## MDC12.19 (Protein GET4), Arabidopsis thaliana

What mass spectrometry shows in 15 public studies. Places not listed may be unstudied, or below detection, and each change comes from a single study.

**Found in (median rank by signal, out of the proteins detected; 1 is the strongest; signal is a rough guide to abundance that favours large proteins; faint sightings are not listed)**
• shoot  #2000 of 6100 (2 studies, 1600 to 2500)
• leaf epidermis (Arabidopsis thaliana with Fusarium graminearum)  #1800 of 3600 (1 study)
• seedling  #2300 of 5000 (8 studies, middle half 2100 to 2600)
• root  #2800 of 6600 (5 studies, 1700 to 5200)
• leaf epidermis  #2300 of 3700 (1 study)
• seed  #3400 of 7800 (1 study)

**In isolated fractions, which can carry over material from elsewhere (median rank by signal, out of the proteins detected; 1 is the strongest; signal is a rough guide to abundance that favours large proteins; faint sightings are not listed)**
• cell suspension culture, soluble fraction  #1400 of 6000 (1 study)